## Alpha-(1,6)-fucosyltransferase (FUT8), Macaca mulatta

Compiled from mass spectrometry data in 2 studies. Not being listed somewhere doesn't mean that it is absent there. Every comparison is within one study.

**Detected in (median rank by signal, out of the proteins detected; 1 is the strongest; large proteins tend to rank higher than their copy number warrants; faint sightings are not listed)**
seminal plasma | no. 900 of 1600 (1 study)
stomach | no. 2200 of 6600 (1 study)
pancreas | no. 2700 of 5300 (1 study)
pituitary gland | no. 3800 of 7200 (1 study)
duodenum | no. 3900 of 5900 (1 study)
cecum | no. 4300 of 6500 (1 study)